MMS19 MMS19 nucleotide excision repair protein, Sus scrofa [F1S8Y2]

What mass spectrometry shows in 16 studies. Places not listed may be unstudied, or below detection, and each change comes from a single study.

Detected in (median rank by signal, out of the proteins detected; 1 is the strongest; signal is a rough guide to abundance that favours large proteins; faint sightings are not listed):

peripheral blood mononuclear cells; rank 640 of 2800 (1 study)
oocytes; rank 1100 of 1700 (1 study)
caudate nucleus; rank 2100 of 5100 (1 study)
pancreatic ductal organoids; rank 2800 of 8300 (1 study)
heart left ventricle; rank 1900 of 3500 (1 study)
lung; rank 2300 of 4600 (1 study)
cerebral cortex; rank 2500 of 4600 (1 study)
kidney; rank 2100 of 3300 (1 study)
stomach pylorus; rank 2000 of 3000 (1 study)
pancreas; rank 3000 of 6500 (2 studies)
distal colon; rank 2200 of 3200 (1 study)
lung lower lobe; rank 2200 of 3200 (1 study)
left atrium; rank 2800 of 5200 (1 study)
duodenum; rank 2400 of 3500 (1 study)
right ventricle; rank 3000 of 5000 (1 study)
lung; rank 3400 of 6100 (1 study)
right atrium; rank 3100 of 5200 (1 study)
longissimus dorsi muscle; rank 3100 of 5100 (1 study)
left ventricle; rank 3100 of 5000 (1 study)
liver; rank 3500 of 5600 (1 study)
endometrium; rank 3400 of 5100 (1 study)